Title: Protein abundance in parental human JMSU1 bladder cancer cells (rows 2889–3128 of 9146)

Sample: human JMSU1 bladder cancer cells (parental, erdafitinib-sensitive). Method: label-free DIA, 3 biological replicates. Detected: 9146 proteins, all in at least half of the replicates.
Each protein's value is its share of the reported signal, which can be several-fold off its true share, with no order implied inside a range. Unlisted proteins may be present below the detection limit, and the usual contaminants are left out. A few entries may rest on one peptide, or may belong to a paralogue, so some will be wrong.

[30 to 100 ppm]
Gene name	Description
AATF	Protein AATF
ABCB7	Iron-sulfur clusters transporter ABCB7, mitochondrial
ACSF2	Medium-chain acyl-CoA ligase ACSF2, mitochondrial
ACTC1/ACTA1	Actin, alpha cardiac muscle 1
ADO	2-aminoethanethiol dioxygenase
ADRB2	Beta-2 adrenergic receptor
AGGF1	Angiogenic factor with G patch and FHA domains 1
AGO2	Protein argonaute-2
AKAP1	A-kinase anchor protein 1, mitochondrial
ALDH18A1	Delta-1-pyrroline-5-carboxylate synthase
AMACR	Alpha-methylacyl-CoA racemase
ANKRD13A	Ankyrin repeat domain-containing protein 13A
ANTXR1	Anthrax toxin receptor 1
AP2A1	AP-2 complex subunit alpha-1
AP3D1	AP-3 complex subunit delta-1
ARHGEF2	Rho guanine nucleotide exchange factor 2
ASL	Argininosuccinate lyase
ASPM	Abnormal spindle-like microcephaly-associated protein
ASXL2	Putative Polycomb group protein ASXL2
ATAD5	ATPase family AAA domain-containing protein 5
ATP1B3	Sodium/potassium-transporting ATPase subunit beta-3
ATP5PF	ATP synthase peripheral stalk subunit F6, mitochondrial
ATP6V1E1	V-type proton ATPase subunit E 1
AXL	Tyrosine-protein kinase receptor UFO
BAZ1A	Bromodomain adjacent to zinc finger domain protein 1A
BCL7C	B-cell CLL/lymphoma 7 protein family member C
BCL9	B-cell CLL/lymphoma 9 protein
BLOC1S3	Biogenesis of lysosome-related organelles complex 1 subunit 3
BOLA3	BolA-like protein 3
BUB1B	Mitotic checkpoint serine/threonine-protein kinase BUB1 beta
C1GALT1	Glycoprotein-N-acetylgalactosamine 3-beta-galactosyltransferase 1
C7orf25	UPF0415 protein C7orf25
CARD10	Caspase recruitment domain-containing protein 10
CBR3	Carbonyl reductase [NADPH] 3
CCDC71L	Coiled-coil domain-containing protein 71L
CCDC77	Coiled-coil domain-containing protein 77
CCNB2	G2/mitotic-specific cyclin-B2
CD109	CD109 antigen
CDC16	Cell division cycle protein 16 homolog
CDC42BPB	Serine/threonine-protein kinase MRCK beta
CDH2	Cadherin-2
CEP164	Centrosomal protein of 164 kDa
CLCN6	H(+)/Cl(-) exchange transporter 6
CNBP	CCHC-type zinc finger nucleic acid binding protein
COMMD3	COMM domain-containing protein 3
CPNE3	Copine-3
CPSF6	Cleavage and polyadenylation specificity factor subunit 6
CSNK1G1	Casein kinase I isoform gamma-1
CTPS2	CTP synthase 2
CUL1	Cullin-1
DAD1	Dolichyl-diphosphooligosaccharide--protein glycosyltransferase subunit DAD1
DDX12P	Putative ATP-dependent DNA helicase DDX12
DDX50	ATP-dependent RNA helicase DDX50
DDX55	ATP-dependent RNA helicase DDX55
DENND5B	DENN domain-containing protein 5B
DENR	Density-regulated protein
DHODH	Dihydroorotate dehydrogenase (quinone), mitochondrial
DHX57	Putative ATP-dependent RNA helicase DHX57
DNAJB11	DnaJ homolog subfamily B member 11
DNMT3A	DNA (cytosine-5)-methyltransferase 3A
DOCK7	Dedicator of cytokinesis protein 7
DPP9	Dipeptidyl peptidase 9
DTL	Denticleless protein homolog
ECH1	Delta(3,5)-Delta(2,4)-dienoyl-CoA isomerase, mitochondrial
EED	Polycomb protein EED
EIF2S2	Eukaryotic translation initiation factor 2 subunit 2
ERBB2	Receptor tyrosine-protein kinase erbB-2
ERCC4	DNA repair endonuclease XPF
ETFDH	Electron transfer flavoprotein-ubiquinone oxidoreductase, mitochondrial
FAF2	FAS-associated factor 2
FAM83D	Protein FAM83D
FAM98A	Protein FAM98A
FAM98B	Protein FAM98B
FARP2	FERM, ARHGEF and pleckstrin domain-containing protein 2
FARSA	Phenylalanine--tRNA ligase alpha subunit
FBXL15	F-box/LRR-repeat protein 15
FKBP2	Peptidyl-prolyl cis-trans isomerase FKBP2
FRMD6	FERM domain-containing protein 6
FTO	Alpha-ketoglutarate-dependent dioxygenase FTO
GALNT10	Polypeptide N-acetylgalactosaminyltransferase 10
GATAD2B	Transcriptional repressor p66-beta
GATB	Glutamyl-tRNA(Gln) amidotransferase subunit B, mitochondrial
GBA1	Lysosomal acid glucosylceramidase
GFPT1	Glutamine--fructose-6-phosphate aminotransferase [isomerizing] 1
GLDC	Glycine dehydrogenase (decarboxylating), mitochondrial
GPATCH1	G patch domain-containing protein 1
GPX1	Glutathione peroxidase 1
HDGFL2	Hepatoma-derived growth factor-related protein 2
HEATR3	HEAT repeat-containing protein 3
HGH1	Protein HGH1 homolog
HK2	Hexokinase-2
HS2ST1	Heparan sulfate 2-O-sulfotransferase 1
HSCB	Iron-sulfur cluster co-chaperone protein HscB
HTATSF1	17S U2 SnRNP complex component HTATSF1
IDH3G	Isocitrate dehydrogenase [NAD] subunit gamma, mitochondrial
IFRD2	Interferon-related developmental regulator 2
INCENP	Inner centromere protein
ITGAV	Integrin alpha-V
JAK1	Tyrosine-protein kinase JAK1
KANSL2	KAT8 regulatory NSL complex subunit 2
KIAA0319L	Dyslexia-associated protein KIAA0319-like protein
KIF23	Kinesin-like protein KIF23
KLC1	Kinesin light chain 1
KLHDC3	Kelch domain-containing protein 3
LEO1	RNA polymerase-associated protein LEO1
LMAN1	Protein ERGIC-53
LRCH3	DISP complex protein LRCH3
LRRC47	Leucine-rich repeat-containing protein 47
MAEA	E3 ubiquitin-protein transferase MAEA
MECR	Enoyl-[acyl-carrier-protein] reductase, mitochondrial
MGME1	Mitochondrial genome maintenance exonuclease 1
MITD1	MIT domain-containing protein 1
MLLT1	Protein ENL
MMAA	Methylmalonic aciduria type A protein, mitochondrial
MORC2	ATPase MORC2
MOSPD2	Motile sperm domain-containing protein 2
MRPL16	Large ribosomal subunit protein uL16m
MRPL19	Large ribosomal subunit protein bL19m
MRPS27	Small ribosomal subunit protein mS27
MRS2	Magnesium transporter MRS2 homolog, mitochondrial
MTPAP	Poly(A) RNA polymerase, mitochondrial
MUL1	Mitochondrial ubiquitin ligase activator of NFKB 1
MYO1B	Unconventional myosin-Ib
NADK2	NAD kinase 2, mitochondrial
NCKAP5L	Nck-associated protein 5-like
NDUFS1	NADH-ubiquinone oxidoreductase 75 kDa subunit, mitochondrial
NECAP2	Adaptin ear-binding coat-associated protein 2
NEK1	Serine/threonine-protein kinase Nek1
NELFCD	Negative elongation factor C/D
NHEJ1	Non-homologous end-joining factor 1
NMT1	Glycylpeptide N-tetradecanoyltransferase 1
NOL11	Nucleolar protein 11
NSD3	Histone-lysine N-methyltransferase NSD3
NTPCR	Cancer-related nucleoside-triphosphatase
NUCB2	Nucleobindin-2
NUDCD1	NudC domain-containing protein 1
NUDT21	Cleavage and polyadenylation specificity factor subunit 5
NUP133	Nuclear pore complex protein Nup133
NUP37	Nucleoporin Nup37
OGA	Protein O-GlcNAcase
OTUD6B	Deubiquitinase OTUD6B
PACS1	Phosphofurin acidic cluster sorting protein 1
PACSIN3	Protein kinase C and casein kinase substrate in neurons protein 3
PDCD2L	Programmed cell death protein 2-like
PEX6	Peroxisomal ATPase PEX6
PFDN1	Prefoldin subunit 1
PFKL	ATP-dependent 6-phosphofructokinase, liver type
PHF3	PHD finger protein 3
PHLDB1	Pleckstrin homology-like domain family B member 1
PIGO	GPI ethanolamine phosphate transferase 3, catalytic subunit
PLEKHM2	Pleckstrin homology domain-containing family M member 2
PLRG1	Pleiotropic regulator 1
PLXNA1	Plexin-A1
POLE3	DNA polymerase epsilon subunit 3
POLG	DNA polymerase subunit gamma-1
POLR3G	DNA-directed RNA polymerase III subunit RPC7
PPIH	Peptidyl-prolyl cis-trans isomerase H
PPP1R12C	Protein phosphatase 1 regulatory subunit 12C
PPP1R21	Protein phosphatase 1 regulatory subunit 21
PPP1R7	Protein phosphatase 1 regulatory subunit 7
PPP2R2D	Serine/threonine-protein phosphatase 2A 55 kDa regulatory subunit B delta isoform
PPP5C	Serine/threonine-protein phosphatase 5
PROSER2	Proline and serine-rich protein 2
PSMD14	26S proteasome non-ATPase regulatory subunit 14
PTGR1	Prostaglandin reductase 1
PUF60	Poly(U)-binding-splicing factor PUF60
PUS1	Pseudouridylate synthase 1 homolog
RAB23	Ras-related protein Rab-23
RACGAP1	Rac GTPase-activating protein 1
RAD17	Cell cycle checkpoint protein RAD17
RAD51	DNA repair protein RAD51 homolog 1
RAD51AP1	RAD51-associated protein 1
RAE1	mRNA export factor RAE1
RALY	RNA-binding protein Raly
RANGAP1	Ran GTPase-activating protein 1
RBM12	RNA-binding protein 12
RBX1	E3 ubiquitin-protein ligase RBX1
RFWD3	E3 ubiquitin-protein ligase RFWD3
RLF	Zinc finger protein Rlf
RNF126	E3 ubiquitin-protein ligase RNF126
RPL34	Large ribosomal subunit protein eL34
RPS4X	Small ribosomal subunit protein eS4, X isoform
RPS6KA3	Ribosomal protein S6 kinase alpha-3
RSRC2	Arginine/serine-rich coiled-coil protein 2
RTCB	RNA-splicing ligase RtcB homolog
SAMD8	Sphingomyelin synthase-related protein 1
SAMHD1	Deoxynucleoside triphosphate triphosphohydrolase SAMHD1
SAP30	Histone deacetylase complex subunit SAP30
SCAF1	Splicing factor, arginine/serine-rich 19
SCNM1	Sodium channel modifier 1
SCYL1	N-terminal kinase-like protein
SEC24D	Protein transport protein Sec24D
SH2B1	SH2B adapter protein 1
SHPRH	E3 ubiquitin-protein ligase SHPRH
SIN3A	Paired amphipathic helix protein Sin3a
SKP1	S-phase kinase-associated protein 1
SLC2A1	Solute carrier family 2, facilitated glucose transporter member 1
SLC35B1	Solute carrier family 35 member B1
SLC35E2B	Solute carrier family 35 member E2B
SLMAP	Sarcolemmal membrane-associated protein
SNRPE	Small nuclear ribonucleoprotein E
SNX4	Sorting nexin-4
SPATS2	Spermatogenesis-associated serine-rich protein 2
SZRD1	SUZ RNA-binding domain-containing
TAF3	Transcription initiation factor TFIID subunit 3
THOC6	THO complex subunit 6
TIMMDC1	Complex I assembly factor TIMMDC1, mitochondrial
TM9SF1	Transmembrane 9 superfamily member 1
TMEM59	Transmembrane protein 59
TMTC2	Protein O-mannosyl-transferase TMTC2
TRAPPC6B	Trafficking protein particle complex subunit 6B
TRIM33	E3 ubiquitin-protein ligase TRIM33
TRMT1	tRNA (guanine(26)-N(2))-dimethyltransferase
TRNT1	CCA tRNA nucleotidyltransferase 1, mitochondrial
TSEN15	tRNA-splicing endonuclease subunit Sen15
TSPAN6	Tetraspanin-6
TTC31	Tetratricopeptide repeat protein 31
TTF2	Transcription termination factor 2
UGT8	2-hydroxyacylsphingosine 1-beta-galactosyltransferase
UQCRB	Cytochrome b-c1 complex subunit 7
UQCRFS1	Cytochrome b-c1 complex subunit Rieske, mitochondrial
UROD	Uroporphyrinogen decarboxylase
VDAC3	Non-selective voltage-gated ion channel VDAC3
VPS13B	Intermembrane lipid transfer protein VPS13B
VPS45	Vacuolar protein sorting-associated protein 45
VTI1B	Vesicle transport through interaction with t-SNAREs homolog 1B
WAPL	Wings apart-like protein homolog
WDFY3	WD repeat and FYVE domain-containing protein 3
WDR83	WD repeat domain-containing protein 83
WRN	Bifunctional 3'-5' exonuclease/ATP-dependent helicase WRN
WWP2	NEDD4-like E3 ubiquitin-protein ligase WWP2
XPC	DNA repair protein complementing XP-C cells
XYLB	Xylulose kinase
YBX3	Y-box-binding protein 3
ZBTB20	Zinc finger and BTB domain-containing protein 20
ZFP91	E3 ubiquitin-protein ligase ZFP91
ZMYM4	Zinc finger MYM-type protein 4
ZNF644	Zinc finger protein 644
ZNF687	Zinc finger protein 687
ZWILCH	Protein zwilch homolog